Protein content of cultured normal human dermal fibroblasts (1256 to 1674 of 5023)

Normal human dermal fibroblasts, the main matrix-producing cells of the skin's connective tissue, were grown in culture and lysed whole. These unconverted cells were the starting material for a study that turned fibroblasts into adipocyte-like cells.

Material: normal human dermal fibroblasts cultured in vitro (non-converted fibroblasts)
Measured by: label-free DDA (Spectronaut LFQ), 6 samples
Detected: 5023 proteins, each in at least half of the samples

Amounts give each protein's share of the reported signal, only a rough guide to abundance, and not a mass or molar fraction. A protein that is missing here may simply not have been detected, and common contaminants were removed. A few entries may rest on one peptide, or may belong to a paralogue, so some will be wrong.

1256. Succinate dehydrogenase [ubiquinone] iron-sulfur subunit, mitochondrial (SDHB) [0.014%]
1257. Eukaryotic translation initiation factor 5 (EIF5) [0.014%]
1258. Protein PRRC1 (PRRC1) [0.014%]
1259. Band 4.1-like protein 3 (EPB41L3) [0.014%]
1260. Adenosylhomocysteinase 3 (AHCYL2) [0.014%]
1261. DAZ-associated protein 1 (DAZAP1) [0.014%]
1262. TRIO and F-actin-binding protein (TRIOBP) [0.014%]
1263. Palmitoyl-protein thioesterase 1 (PPT1) [0.014%]
1264. Carboxymethylenebutenolidase homolog (CMBL) [0.014%]
1265. Polypeptide N-acetylgalactosaminyltransferase 2 (GALNT2) [0.014%]
1266. NADPH--cytochrome P450 reductase (POR) [0.014%]
1267. Arginine and glutamate-rich protein 1 (ARGLU1) [0.014%]
1268. Signal recognition particle 14 kDa protein (SRP14) [0.013%]
1269. Eukaryotic translation initiation factor 2 subunit 2 (EIF2S2) [0.013%]
1270. Nonsense-mediated mRNA decay factor SMG9 (SMG9) [0.013%]
1271. Anthrax toxin receptor 2 (ANTXR2) [0.013%]
1272. Acetyl-CoA acetyltransferase, cytosolic (ACAT2) [0.013%]
1273. Alkyldihydroxyacetonephosphate synthase, peroxisomal (AGPS) [0.013%]
1274. Protein mago nashi homolog (MAGOH) [0.013%]
1275. Transcription intermediary factor 1-beta (TRIM28) [0.013%]
1276. Large ribosomal subunit protein eL30 (RPL30) [0.013%]
1277. Non-selective voltage-gated ion channel VDAC3 (VDAC3) [0.013%]
1278. DnaJ homolog subfamily A member 1 (DNAJA1) [0.013%]
1279. PDZ and LIM domain protein 2 (PDLIM2) [0.013%]
1280. Lysine--tRNA ligase (KARS1) [0.013%]
1281. Protein numb homolog (NUMB) [0.013%]
1282. Mitochondrial proton/calcium exchanger protein (LETM1) [0.013%]
1283. Prefoldin subunit 1 (PFDN1) [0.013%]
1284. Endophilin-B1 (SH3GLB1) [0.013%]
1285. Nuclear receptor-binding protein (NRBP1) [0.013%]
1286. GrpE protein homolog 1, mitochondrial (GRPEL1) [0.013%]
1287. Dynactin subunit 3 (DCTN3) [0.013%]
1288. isopentenyl-diphosphate Delta-isomerase (IDI1) [0.013%]
1289. Acetyl-coenzyme A synthetase, cytoplasmic (ACSS2) [0.013%]
1290. Succinate dehydrogenase [ubiquinone] flavoprotein subunit, mitochondrial (SDHA) [0.013%]
1291. Far upstream element-binding protein 1 (FUBP1) [0.013%]
1292. ATP-dependent 6-phosphofructokinase, platelet type (PFKP) [0.013%]
1293. Adenylate kinase 2, mitochondrial (AK2) [0.013%]
1294. Prefoldin subunit 4 (PFDN4) [0.013%]
1295. RuvB-like 1 (RUVBL1) [0.013%]
1296. Serine hydrolase BPHL (BPHL) [0.013%]
1297. Eukaryotic translation initiation factor 4B (EIF4B) [0.013%]
1298. Twinfilin-1 (TWF1) [0.013%]
1299. Ras-related protein Rab-21 (RAB21) [0.013%]
1300. Peptidyl-prolyl cis-trans isomerase F, mitochondrial (PPIF) [0.013%]
1301. Methionine--tRNA ligase, cytoplasmic (MARS1) [0.013%]
1302. THO complex subunit 4 (ALYREF) [0.013%]
1303. Gamma-soluble NSF attachment protein (NAPG) [0.013%]
1304. Pinin (PNN) [0.013%]
1305. Pre-B-cell leukemia transcription factor-interacting protein 1 (PBXIP1) [0.013%]
1306. Purine nucleoside phosphorylase (PNP) [0.013%]
1307. Peptidyl-prolyl cis-trans isomerase H (PPIH) [0.013%]
1308. Dolichol-phosphate mannosyltransferase subunit 1 (DPM1) [0.013%]
1309. Superkiller complex protein 8 (SKIC8) [0.013%]
1310. cAMP-dependent protein kinase catalytic subunit alpha (PRKACA) [0.013%]
1311. Serpin B8 (SERPINB8) [0.013%]
1312. Flavin reductase (NADPH) (BLVRB) [0.013%]
1313. Large ribosomal subunit protein mL37 (MRPL37) [0.013%]
1314. Clathrin interactor 1 (CLINT1) [0.013%]
1315. 3 beta-hydroxysteroid dehydrogenase type 7 (HSD3B7) [0.013%]
1316. Renin receptor (ATP6AP2) [0.013%]
1317. Stearoyl-CoA desaturase (SCD) [0.013%]
1318. DnaJ homolog subfamily C member 5 (DNAJC5) [0.013%]
1319. Versican core protein (VCAN) [0.013%]
1320. Ubiquitin-associated protein 2-like (UBAP2L) [0.013%]
1321. ATP synthase F(0) complex subunit k, mitochondrial (ATP5MK) [0.013%]
1322. CDP-diacylglycerol--inositol 3-phosphatidyltransferase (CDIPT) [0.013%]
1323. A-kinase anchor protein 12 (AKAP12) [0.013%]
1324. Raftlin (RFTN1) [0.013%]
1325. Diacylglycerol lipase-beta (DAGLB) [0.013%]
1326. Sigma non-opioid intracellular receptor 1 (SIGMAR1) [0.013%]
1327. Far upstream element-binding protein 3 (FUBP3) [0.013%]
1328. BAG family molecular chaperone regulator 1 (BAG1) [0.013%]
1329. Leucine--tRNA ligase, cytoplasmic (LARS1) [0.013%]
1330. Aldo-keto reductase family 1 member C3 (AKR1C3) [0.013%]
1331. Ras-related protein M-Ras (MRAS) [0.013%]
1332. DnaJ homolog subfamily B member 1 (DNAJB1) [0.013%]
1333. CD276 antigen (CD276) [0.013%]
1334. Monocarboxylate transporter 4 (SLC16A3) [0.013%]
1335. Rap1 GTPase-GDP dissociation stimulator 1 (RAP1GDS1) [0.013%]
1336. U1 small nuclear ribonucleoprotein A (SNRPA) [0.013%]
1337. Density-regulated protein (DENR) [0.013%]
1338. Major prion protein (PRNP) [0.013%]
1339. Alpha-(1,6)-fucosyltransferase (FUT8) [0.013%]
1340. Lysophospholipase-like protein 1 (LYPLAL1) [0.012%]
1341. Catalase (CAT) [0.012%]
1342. Guanine nucleotide-binding protein subunit alpha-11 (GNA11) [0.012%]
1343. SRA stem-loop-interacting RNA-binding protein, mitochondrial (SLIRP) [0.012%]
1344. Cytochrome c oxidase subunit 6C (COX6C) [0.012%]
1345. SHC-transforming protein 1 (SHC1) [0.012%]
1346. EH domain-containing protein 4 (EHD4) [0.012%]
1347. Mitochondrial 10-formyltetrahydrofolate dehydrogenase (ALDH1L2) [0.012%]
1348. Core histone macro-H2A.1 (MACROH2A1) [0.012%]
1349. DNA replication licensing factor MCM6 (MCM6) [0.012%]
1350. Mitochondrial carnitine/acylcarnitine carrier protein (SLC25A20) [0.012%]
1351. N-terminal kinase-like protein (SCYL1) [0.012%]
1352. Leucyl-cystinyl aminopeptidase (LNPEP) [0.012%]
1353. Protein phosphatase 3 catalytic subunit alpha (PPP3CA) [0.012%]
1354. U6 snRNA-associated Sm-like protein LSm8 (LSM8) [0.012%]
1355. Eukaryotic peptide chain release factor subunit 1 (ETF1) [0.012%]
1356. RNA-binding protein 25 (RBM25) [0.012%]
1357. Importin-7 (IPO7) [0.012%]
1358. Cytochrome c oxidase subunit NDUFA4 (NDUFA4) [0.012%]
1359. Glutathione peroxidase 7 (GPX7) [0.012%]
1360. (E3-independent) E2 ubiquitin-conjugating enzyme (UBE2O) [0.012%]
1361. Endoglin (ENG) [0.012%]
1362. Rab3 GTPase-activating protein catalytic subunit (RAB3GAP1) [0.012%]
1363. Programmed cell death protein 5 (PDCD5) [0.012%]
1364. Ras-related protein Rab-5A (RAB5A) [0.012%]
1365. 5'-AMP-activated protein kinase subunit beta-2 (PRKAB2) [0.012%]
1366. Desmoplakin (DSP) [0.012%]
1367. Neurogenic locus notch homolog protein 2 (NOTCH2) [0.012%]
1368. 2-oxoisovalerate dehydrogenase subunit alpha, mitochondrial (BCKDHA) [0.012%]
1369. V-type proton ATPase subunit H (ATP6V1H) [0.012%]
1370. Mannosyl-oligosaccharide glucosidase (MOGS) [0.012%]
1371. 26S proteasome non-ATPase regulatory subunit 4 (PSMD4) [0.012%]
1372. Ras-related protein Ral-A (RALA) [0.012%]
1373. Protein PML (PML) [0.012%]
1374. 26S proteasome non-ATPase regulatory subunit 9 (PSMD9) [0.012%]
1375. Optineurin (OPTN) [0.012%]
1376. Adenosine kinase (ADK) [0.012%]
1377. Glycylpeptide N-tetradecanoyltransferase 1 (NMT1) [0.012%]
1378. Oxaloacetate tautomerase FAHD1, mitochondrial (FAHD1) [0.012%]
1379. Leucine-rich repeat flightless-interacting protein 1 (LRRFIP1) [0.012%]
1380. Myelin protein zero-like protein 1 (MPZL1) [0.012%]
1381. Bis(5'-nucleosyl)-tetraphosphatase [asymmetrical] (NUDT2) [0.012%]
1382. Transforming growth factor beta activator LRRC32 (LRRC32) [0.012%]
1383. Ribosome maturation protein SBDS (SBDS) [0.012%]
1384. Diablo IAP-binding mitochondrial protein (DIABLO) [0.012%]
1385. Glutathione hydrolase 7 (GGT7) [0.012%]
1386. Neudesin (NENF) [0.012%]
1387. Integrin alpha-5 (ITGA5) [0.012%]
1388. Dipeptidyl peptidase 2 (DPP7) [0.012%]
1389. DNA repair nuclease/redox regulator APEX1 (APEX1) [0.012%]
1390. PEST proteolytic signal-containing nuclear protein (PCNP) [0.012%]
1391. Actin-related protein 2/3 complex subunit 5-like protein (ARPC5L) [0.012%]
1392. BolA-like protein 2 (BOLA2) [0.012%]
1393. Guanylate-binding protein 1 (GBP1) [0.012%]
1394. Rho-related GTP-binding protein RhoE (RND3) [0.012%]
1395. Probable cysteine--tRNA ligase, mitochondrial (CARS2) [0.012%]
1396. Anoctamin-10 (ANO10) [0.012%]
1397. ATP-binding cassette sub-family E member 1 (ABCE1) [0.012%]
1398. Histone-lysine N-methyltransferase SETD7 (SETD7) [0.012%]
1399. Cytochrome b-c1 complex subunit 7 (UQCRB) [0.012%]
1400. Serine/arginine-rich splicing factor 7 (SRSF7) [0.012%]
1401. YTH domain-containing family protein 2 (YTHDF2) [0.012%]
1402. GDP-fucose protein O-fucosyltransferase 1 (POFUT1) [0.012%]
1403. Pyruvate dehydrogenase E1 component subunit alpha, somatic form, mitochondrial (PDHA1) [0.012%]
1404. Nuclear autoantigenic sperm protein (NASP) [0.011%]
1405. Ras-related protein Rab-18 (RAB18) [0.011%]
1406. SUMO-conjugating enzyme UBC9 (UBE2I) [0.011%]
1407. Rab GTPase-binding effector protein 1 (RABEP1) [0.011%]
1408. Protein LYRIC (MTDH) [0.011%]
1409. Deoxyribonuclease-2-alpha (DNASE2) [0.011%]
1410. Chondroitin sulfate proteoglycan 4 (CSPG4) [0.011%]
1411. Disintegrin and metalloproteinase domain-containing protein 17 (ADAM17) [0.011%]
1412. Glycerol-3-phosphate dehydrogenase, mitochondrial (GPD2) [0.011%]
1413. Protein phosphatase methylesterase 1 (PPME1) [0.011%]
1414. Guanine nucleotide-binding protein G(I)/G(S)/G(O) subunit gamma-2 (GNG2) [0.011%]
1415. SWI/SNF complex subunit SMARCC2 (SMARCC2) [0.011%]
1416. ELAV-like protein 1 (ELAVL1) [0.011%]
1417. RNA-binding protein FXR1 (FXR1) [0.011%]
1418. UDP-N-acetylhexosamine pyrophosphorylase (UAP1) [0.011%]
1419. Peptidyl-prolyl cis-trans isomerase FKBP4 (FKBP4) [0.011%]
1420. Histone deacetylase complex subunit SAP18 (SAP18) [0.011%]
1421. Endoribonuclease LACTB2 (LACTB2) [0.011%]
1422. Large ribosomal subunit protein uL29 (RPL35) [0.011%]
1423. Signal peptidase complex subunit 1 (SPCS1) [0.011%]
1424. EF-hand domain-containing protein D2 (EFHD2) [0.011%]
1425. COP9 signalosome complex subunit 3 (COPS3) [0.011%]
1426. N-alpha-acetyltransferase 15, NatA auxiliary subunit (NAA15) [0.011%]
1427. Ubiquitin-like protein NEDD8 (NEDD8) [0.011%]
1428. Splicing factor 3B subunit 1 (SF3B1) [0.011%]
1429. Ras-related protein R-Ras (RRAS) [0.011%]
1430. LisH domain-containing protein ARMC9 (ARMC9) [0.011%]
1431. Protein O-glucosyltransferase 3 (POGLUT3) [0.011%]
1432. Prolyl 3-hydroxylase 3 (P3H3) [0.011%]
1433. Aminoacyl tRNA synthase complex-interacting multifunctional protein 2 (AIMP2) [0.011%]
1434. Myeloid differentiation primary response protein MyD88 (MYD88) [0.011%]
1435. Apoptosis regulator BAX (BAX) [0.011%]
1436. Transcriptional coactivator YAP1 (YAP1) [0.011%]
1437. Methyltransferase-like 26 (METTL26) [0.011%]
1438. Transcription factor BTF3 (BTF3) [0.011%]
1439. COP9 signalosome complex subunit 6 (COPS6) [0.011%]
1440. Aldehyde dehydrogenase, mitochondrial (ALDH2) [0.011%]
1441. Malectin (MLEC) [0.011%]
1442. S-phase kinase-associated protein 1 (E5RI56) [0.011%]
1443. CAAX prenyl protease 1 homolog (ZMPSTE24) [0.011%]
1444. Inositol-3-phosphate synthase 1 (ISYNA1) [0.011%]
1445. Apolipoprotein D (APOD) [0.011%]
1446. AP-3 complex subunit sigma-1 (AP3S1) [0.011%]
1447. Thimet oligopeptidase (THOP1) [0.011%]
1448. Cytoplasmic FMR1-interacting protein 1 (CYFIP1) [0.011%]
1449. Adipogenesis regulatory factor (ADIRF) [0.011%]
1450. Leucine-rich repeat flightless-interacting protein 2 (LRRFIP2) [0.011%]
1451. Vasorin (VASN) [0.011%]
1452. Hydroxyacylglutathione hydrolase, mitochondrial (HAGH) [0.011%]
1453. Ras-related protein Rab-23 (RAB23) [0.011%]
1454. Cadherin-11 (CDH11) [0.011%]
1455. Histone-binding protein RBBP4 (RBBP4) [0.011%]
1456. Fatty acid CoA ligase Acsl3 (ACSL3) [0.011%]
1457. Eukaryotic translation elongation factor 1 epsilon-1 (EEF1E1) [0.011%]
1458. Alanyl-tRNA editing protein Aarsd1 (AARSD1) [0.011%]
1459. Cullin-4B (CUL4B) [0.011%]
1460. Aminoacyl tRNA synthase complex-interacting multifunctional protein 1 (AIMP1) [0.011%]
1461. Stromelysin-1 (MMP3) [0.011%]
1462. COP9 signalosome complex subunit 7a (COPS7A) [0.011%]
1463. 26S proteasome non-ATPase regulatory subunit 12 (PSMD12) [0.011%]
1464. COMM domain-containing protein 2 (COMMD2) [0.011%]
1465. Translocation protein SEC62 (SEC62) [0.011%]
1466. Asparagine synthetase [glutamine-hydrolyzing] (ASNS) [0.011%]
1467. SAP domain-containing ribonucleoprotein (SARNP) [0.011%]
1468. Dolichyl-diphosphooligosaccharide--protein glycosyltransferase subunit STT3B (STT3B) [0.011%]
1469. Eukaryotic translation initiation factor 3 subunit D (EIF3D) [0.011%]
1470. Phosphatidylinositol transfer protein alpha isoform (PITPNA) [0.011%]
1471. Endoplasmic reticulum junction formation protein lunapark (LNPK) [0.011%]
1472. Dual specificity mitogen-activated protein kinase kinase 2 (MAP2K2) [0.011%]
1473. Low molecular weight phosphotyrosine protein phosphatase (ACP1) [0.011%]
1474. NADH dehydrogenase [ubiquinone] iron-sulfur protein 2, mitochondrial (NDUFS2) [0.011%]
1475. Torsin-1A (TOR1A) [0.011%]
1476. BTB/POZ domain-containing adapter for CUL3-mediated RhoA degradation protein 3 (KCTD10) [0.011%]
1477. Oxygen-dependent coproporphyrinogen-III oxidase, mitochondrial (CPOX) [0.011%]
1478. ATP synthase F(0) complex subunit e, mitochondrial (ATP5ME) [0.011%]
1479. Serine/arginine-rich splicing factor 4 (SRSF4) [0.011%]
1480. Acyl-coenzyme A thioesterase 13 (ACOT13) [0.011%]
1481. Rho guanine nucleotide exchange factor 2 (ARHGEF2) [0.011%]
1482. Small nuclear ribonucleoprotein Sm D3 (SNRPD3) [0.011%]
1483. ADP-ribosylation factor-like protein 1 (ARL1) [0.011%]
1484. NAD-dependent protein deacetylase sirtuin-2 (SIRT2) [0.011%]
1485. Dual specificity mitogen-activated protein kinase kinase 1 (MAP2K1) [0.011%]
1486. Podocalyxin (PODXL) [0.011%]
1487. Regulator of nonsense transcripts 1 (UPF1) [0.011%]
1488. Sorting nexin-18 (SNX18) [0.011%]
1489. Muscleblind-like protein 1 (MBNL1) [0.011%]
1490. Ubiquitin-conjugating enzyme E2 D2 (UBE2D2) [0.011%]
1491. DNA mismatch repair protein Msh6 (MSH6) [0.011%]
1492. Serine/threonine-protein phosphatase PP1-gamma catalytic subunit (PPP1CC) [0.011%]
1493. E3 ubiquitin-protein transferase MAEA (MAEA) [0.011%]
1494. FH1/FH2 domain-containing protein 1 (FHOD1) [0.011%]
1495. STE20-like serine/threonine-protein kinase (SLK) [0.011%]
1496. Trafficking protein particle complex subunit 3 (TRAPPC3) [0.011%]
1497. Dynamin-2 (DNM2) [0.011%]
1498. Mitochondrial import receptor subunit TOM70 (TOMM70) [0.011%]
1499. Dynamin-like GTPase OPA1, mitochondrial (OPA1) [0.011%]
1500. Coiled-coil domain-containing protein 25 (CCDC25) [0.011%]
1501. AMP deaminase 2 (AMPD2) [0.011%]
1502. Retinol dehydrogenase 11 (RDH11) [0.011%]
1503. Vesicle transport protein SEC20 (BNIP1) [0.011%]
1504. Cold shock domain-containing protein E1 (CSDE1) [0.011%]
1505. Ribosome biogenesis regulatory protein homolog (RRS1) [0.011%]
1506. 5-oxoprolinase (OPLAH) [0.011%]
1507. Acyl-coenzyme A thioesterase 9, mitochondrial (ACOT9) [0.011%]
1508. Uroporphyrinogen decarboxylase (UROD) [0.011%]
1509. Peroxisomal 2,4-dienoyl-CoA reductase [(3E)-enoyl-CoA-producing] (DECR2) [0.011%]
1510. Ras-associated and pleckstrin homology domains-containing protein 1 (RAPH1) [0.011%]
1511. Signal peptidase complex subunit 3 (SPCS3) [0.011%]
1512. Unconventional myosin-Ib (MYO1B) [0.01%]
1513. Peptidyl-prolyl cis-trans isomerase C (PPIC) [0.01%]
1514. Vacuolar protein sorting-associated protein VTA1 homolog (VTA1) [0.01%]
1515. Eukaryotic translation initiation factor 3 subunit K (EIF3K) [0.01%]
1516. E3 UFM1-protein ligase 1 (UFL1) [0.01%]
1517. Beta-2-syntrophin (SNTB2) [0.01%]
1518. CCR4-NOT transcription complex subunit 3 (CNOT3) [0.01%]
1519. Striatin-interacting protein 1 (STRIP1) [0.01%]
1520. Arylsulfatase B (ARSB) [0.01%]
1521. AP-1 complex subunit mu-1 (AP1M1) [0.01%]
1522. Peptidyl-prolyl cis-trans isomerase FKBP7 (FKBP7) [0.01%]
1523. Mitochondrial carrier 2 (MTCH2) [0.01%]
1524. RNA-binding protein EWS (EWSR1) [0.01%]
1525. Nuclear protein localization protein 4 homolog (NPLOC4) [0.01%]
1526. Endoplasmic reticulum membrane protein complex subunit 7 (EMC7) [0.01%]
1527. Endoplasmic reticulum transmembrane helix translocase (ATP13A1) [0.01%]
1528. Deaminated glutathione amidase (NIT1) [0.01%]
1529. N-alpha-acetyltransferase 10 (NAA10) [0.01%]
1530. Small nuclear ribonucleoprotein Sm D1 (SNRPD1) [0.01%]
1531. RNA-binding protein 3 (RBM3) [0.01%]
1532. Caprin-1 (CAPRIN1) [0.01%]
1533. Transformer-2 protein homolog beta (TRA2B) [0.01%]
1534. Hemicentin-1 (HMCN1) [0.01%]
1535. NADH dehydrogenase [ubiquinone] 1 beta subcomplex subunit 6 (NDUFB6) [0.01%]
1536. Phospholipid scramblase 1 (PLSCR1) [0.01%]
1537. Lipase maturation factor 2 (LMF2) [0.01%]
1538. Ubiquitin-like modifier-activating enzyme ATG7 (ATG7) [0.01%]
1539. Motile sperm domain-containing protein 2 (MOSPD2) [0.01%]
1540. Hsp70-binding protein 1 (HSPBP1) [0.01%]
1541. SEC23-interacting protein (SEC23IP) [0.01%]
1542. Persulfide dioxygenase ETHE1, mitochondrial (ETHE1) [0.01%]
1543. Sodium/hydrogen exchanger 7 (SLC9A7) [0.01%]
1544. Neutral cholesterol ester hydrolase 1 (NCEH1) [0.01%]
1545. Casein kinase II subunit beta (CSNK2B) [0.01%]
1546. Mitochondrial glutamate carrier 1 (SLC25A22) [0.01%]
1547. NADH dehydrogenase [ubiquinone] 1 alpha subcomplex assembly factor 4 (NDUFAF4) [0.01%]
1548. Prostaglandin G/H synthase 1 (PTGS1) [0.01%]
1549. Alpha-1,3/1,6-mannosyltransferase ALG2 (ALG2) [0.01%]
1550. Heterogeneous nuclear ribonucleoprotein H2 (HNRNPH2) [0.01%]
1551. NEDD8-conjugating enzyme Ubc12 (UBE2M) [0.01%]
1552. Double-strand break repair protein MRE11 (MRE11) [0.01%]
1553. Adenosine deaminase (ADA) [0.01%]
1554. Cytochrome c oxidase subunit 5A, mitochondrial (COX5A) [0.01%]
1555. Heat shock 70 kDa protein 14 (HSPA14) [0.01%]
1556. Cytosolic purine 5'-nucleotidase (NT5C2) [0.01%]
1557. Dynamin-1-like protein (DNM1L) [0.01%]
1558. Oxysterol-binding protein-related protein 8 (OSBPL8) [0.01%]
1559. Lysophosphatidylserine lipase ABHD12 (ABHD12) [0.01%]
1560. Inositol hexakisphosphate and diphosphoinositol-pentakisphosphate kinase 2 (PPIP5K2) [0.01%]
1561. Enoyl-CoA delta isomerase 1, mitochondrial (ECI1) [0.01%]
1562. Fructose-2,6-bisphosphatase TIGAR (TIGAR) [0.01%]
1563. Ubiquitin-like modifier-activating enzyme 6 (UBA6) [0.01%]
1564. Inositol 1,4,5-trisphosphate-gated calcium channel ITPR3 (ITPR3) [0.01%]
1565. Large ribosomal subunit protein eL42 (RPL36A) [0.01%]
1566. Ras association domain-containing protein 8 (RASSF8) [0.01%]
1567. 26S proteasome non-ATPase regulatory subunit 5 (PSMD5) [0.01%]
1568. NADH dehydrogenase [ubiquinone] 1 alpha subcomplex subunit 10, mitochondrial (NDUFA10) [0.01%]
1569. Ataxin-2-like protein (ATXN2L) [0.01%]
1570. Laminin subunit gamma-1 (LAMC1) [0.0099%]
1571. Apolipoprotein L2 (APOL2) [0.0099%]
1572. Poly(U)-binding-splicing factor PUF60 (PUF60) [0.0099%]
1573. U5 small nuclear ribonucleoprotein 40 kDa protein (SNRNP40) [0.0099%]
1574. Zinc finger CCCH domain-containing protein 15 (ZC3H15) [0.0099%]
1575. Alpha-internexin (INA) [0.0099%]
1576. DnaJ homolog subfamily A member 2 (DNAJA2) [0.0099%]
1577. Testin (TES) [0.0099%]
1578. Putative cytochrome b-c1 complex subunit Rieske-like protein 1 (UQCRFS1P1) [0.0099%]
1579. Protein PBDC1 (PBDC1) [0.0099%]
1580. Chromobox protein homolog 3 (CBX3) [0.0099%]
1581. Syncoilin (SYNC) [0.0099%]
1582. Golgin subfamily A member 3 (GOLGA3) [0.0099%]
1583. Nucleolar protein 58 (NOP58) [0.0099%]
1584. Vacuolar protein sorting-associated protein 4B (VPS4B) [0.0099%]
1585. Cytochrome c oxidase subunit 7A2, mitochondrial (COX7A2) [0.0098%]
1586. Beta-actin-like protein 2 (ACTBL2) [0.0098%]
1587. KIF-binding protein (KIFBP) [0.0098%]
1588. Mannose-1-phosphate guanylyltransferase catalytic subunit beta (GMPPB) [0.0098%]
1589. Pre-mRNA 3'-end-processing factor FIP1 (A0A0B4J203) [0.0098%]
1590. Ubiquitin-protein ligase E3C (UBE3C) [0.0098%]
1591. Serine beta-lactamase-like protein LACTB, mitochondrial (LACTB) [0.0098%]
1592. Nucleolar protein 56 (NOP56) [0.0098%]
1593. Nck-associated protein 1 (NCKAP1) [0.0098%]
1594. C-Jun-amino-terminal kinase-interacting protein 4 (SPAG9) [0.0098%]
1595. Signal peptidase complex catalytic subunit SEC11A (SEC11A) [0.0098%]
1596. OCIA domain-containing protein 1 (OCIAD1) [0.0097%]
1597. Nucleoredoxin (NXN) [0.0097%]
1598. Enoyl-CoA delta isomerase 2 (ECI2) [0.0097%]
1599. Alpha-endosulfine (ENSA) [0.0097%]
1600. Mitochondrial 2-oxoglutarate/malate carrier protein (SLC25A11) [0.0097%]
1601. Collagen alpha-1(XII) chain (COL12A1) [0.0097%]
1602. Extended synaptotagmin-2 (ESYT2) [0.0097%]
1603. SH3 domain-containing kinase-binding protein 1 (SH3KBP1) [0.0097%]
1604. Leupaxin (LPXN) [0.0097%]
1605. Constitutive coactivator of PPAR-gamma-like protein 1 (FAM120A) [0.0097%]
1606. ELKS/Rab6-interacting/CAST family member 1 (ERC1) [0.0096%]
1607. GTP-binding protein Rheb (RHEB) [0.0096%]
1608. Cysteine and histidine-rich domain-containing protein 1 (CHORDC1) [0.0096%]
1609. Phosphatidylinositol-binding clathrin assembly protein (PICALM) [0.0096%]
1610. Cytochrome c (CYCS) [0.0096%]
1611. Arf-GAP with Rho-GAP domain, ANK repeat and PH domain-containing protein 1 (ARAP1) [0.0096%]
1612. Prostaglandin E synthase 2 (PTGES2) [0.0096%]
1613. Matrix-remodeling-associated protein 5 (MXRA5) [0.0096%]
1614. PHD finger-like domain-containing protein 5A (PHF5A) [0.0096%]
1615. Secretory carrier-associated membrane protein 1 (SCAMP1) [0.0096%]
1616. 5'-AMP-activated protein kinase catalytic subunit alpha-1 (PRKAA1) [0.0096%]
1617. Putative WAS protein family homolog 3 (WASH3P/WASH2P) [0.0096%]
1618. Heterochromatin protein 1-binding protein 3 (HP1BP3) [0.0095%]
1619. Nesprin-3 (SYNE3) [0.0095%]
1620. RNA-binding protein 8A (RBM8A) [0.0095%]
1621. Integrin alpha-1 (ITGA1) [0.0095%]
1622. AP2 associated kinase 1 (AAK1) [0.0095%]
1623. Bifunctional 3'-phosphoadenosine 5'-phosphosulfate synthase 2 (PAPSS2) [0.0095%]
1624. Short-chain specific acyl-CoA dehydrogenase, mitochondrial (ACADS) [0.0095%]
1625. Acyl-coenzyme A thioesterase 1 (ACOT1) [0.0095%]
1626. Serine/threonine-protein phosphatase 2A 55 kDa regulatory subunit B alpha isoform (PPP2R2A) [0.0095%]
1627. Serine/threonine-protein phosphatase 5 (PPP5C) [0.0095%]
1628. Microsomal glutathione S-transferase 1 (MGST1) [0.0095%]
1629. Liprin-beta-1 (PPFIBP1) [0.0094%]
1630. Adenylyl cyclase-associated protein 2 (CAP2) [0.0094%]
1631. Transcription factor A, mitochondrial (TFAM) [0.0094%]
1632. Maestro heat-like repeat-containing protein family member 1 (MROH1) [0.0094%]
1633. Galactokinase (GALK1) [0.0094%]
1634. Transmembrane protein 192 (TMEM192) [0.0094%]
1635. Pre-mRNA-processing factor 19 (PRPF19) [0.0094%]
1636. Uveal autoantigen with coiled-coil domains and ankyrin repeats (UACA) [0.0094%]
1637. DnaJ homolog subfamily B member 4 (DNAJB4) [0.0094%]
1638. Ras-related protein Rab-35 (RAB35) [0.0094%]
1639. Glutathione S-transferase LANCL1 (LANCL1) [0.0094%]
1640. Uncharacterized protein C1orf198 (C1orf198) [0.0094%]
1641. SH3 and PX domain-containing protein 2B (SH3PXD2B) [0.0094%]
1642. Leucine-rich repeat-containing protein 47 (LRRC47) [0.0094%]
1643. Transmembrane protein 214 (TMEM214) [0.0094%]
1644. Involucrin (IVL) [0.0094%]
1645. 3'(2'),5'-bisphosphate nucleotidase 1 (BPNT1) [0.0094%]
1646. Ubiquitin-like protein ISG15 (ISG15) [0.0093%]
1647. Splicing factor 3B subunit 2 (SF3B2) [0.0093%]
1648. RNA-binding protein FUS (FUS) [0.0093%]
1649. Choline transporter-like protein 2 (SLC44A2) [0.0093%]
1650. Signal peptidase complex subunit 2 (SPCS2) [0.0093%]
1651. E3 ubiquitin-protein ligase UBR4 (UBR4) [0.0093%]
1652. Zinc finger CCCH domain-containing protein 18 (ZC3H18) [0.0093%]
1653. 60S ribosomal export protein NMD3 (NMD3) [0.0093%]
1654. Tubulin-specific chaperone D (TBCD) [0.0093%]
1655. Protein VAC14 homolog (VAC14) [0.0093%]
1656. Tyrosine-protein phosphatase non-receptor type 11 (PTPN11) [0.0093%]
1657. Methionine adenosyltransferase 2 subunit beta (MAT2B) [0.0092%]
1658. Anthrax toxin receptor 1 (ANTXR1) [0.0092%]
1659. Serine/threonine-protein kinase Nek7 (NEK7) [0.0092%]
1660. Gamma-glutamylcyclotransferase (GGCT) [0.0092%]
1661. Gamma-aminobutyric acid receptor-associated protein-like 2 (GABARAPL2) [0.0092%]
1662. Fumarylacetoacetase (FAH) [0.0092%]
1663. Clustered mitochondria protein homolog (CLUH) [0.0092%]
1664. Mth938 domain-containing protein (AAMDC) [0.0092%]
1665. S-methyl-5'-thioadenosine phosphorylase (MTAP) [0.0092%]
1666. TIP41-like protein (TIPRL) [0.0092%]
1667. Syntaxin-4 (STX4) [0.0091%]
1668. Cation-independent mannose-6-phosphate receptor (IGF2R) [0.0091%]
1669. Selenoprotein F (SELENOF) [0.0091%]
1670. Vesicle transport protein USE1 (USE1) [0.0091%]
1671. Plasminogen activator inhibitor 1 (SERPINE1) [0.0091%]
1672. Protein argonaute-2 (AGO2) [0.0091%]
1673. BRISC complex subunit Abraxas 2 (ABRAXAS2) [0.0091%]
1674. Nucleoporin p58/p45 (NUP58) [0.0091%]